# Arabidopsis thaliana FAR1 Fatty acyl-CoA reductase 1

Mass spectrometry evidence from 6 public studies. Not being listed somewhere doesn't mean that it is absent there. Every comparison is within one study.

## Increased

* imbibed (48 h) vs after-ripened seeds, monosomal fraction — seeds of Arabidopsis thaliana accession Col-0 — quantified only in Col IM mono (n=3)

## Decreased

* Cvi-0 vs Col-0, imbibed seeds, monosomal fraction — seeds of Arabidopsis thaliana accession Cvi-0 vs seeds of Arabidopsis thaliana accession Col-0 — 8.1-fold (n=3)
* 12 h white light vs 0 h (etiolated) — whole seedlings of Arabidopsis thaliana Col-0 grown 3 days in the dark — 3.2-fold (n=3)
* 24 h white light vs 0 h (etiolated) — whole seedlings of Arabidopsis thaliana Col-0 grown 3 days in the dark — 9.9-fold (n=3)
* 48 h white light vs 0 h (etiolated) — whole seedlings of Arabidopsis thaliana Col-0 grown 3 days in the dark — 13-fold (n=3)
* 72 h white light vs 0 h (etiolated) — whole seedlings of Arabidopsis thaliana Col-0 grown 3 days in the dark — 5.9-fold (n=3)
* 96 h white light vs 0 h (etiolated) — whole seedlings of Arabidopsis thaliana Col-0 grown 3 days in the dark — 12-fold (n=3)
* nitrogen starvation vs control with nitrogen, in atg8 nine-gene mutant — Arabidopsis thaliana plants — 2.2-fold (n=4)

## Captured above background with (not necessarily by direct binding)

* AHA-labelled click enrichment vs no-AHA control — click-enriched newly synthesized proteins from Arabidopsis thaliana seedlings — quantified only in AHA unstressed (n=4)
* histone H2B-TurboID pull-down vs nuclear TurboID-YFP control — biotin-labelled streptavidin pull-downs from transgenic Arabidopsis thaliana seedlings expressing nuclear TurboID-YFP — 3.2-fold (n=3)
* AP1 pull-down vs YFP alone — GFP-trap pull-downs from nuclei of Arabidopsis thaliana shoot tissue — 6.2-fold (n=3)
* CHR4 pull-down vs YFP alone — GFP-trap pull-downs from nuclei of Arabidopsis thaliana shoot tissue — 8.7-fold (n=3)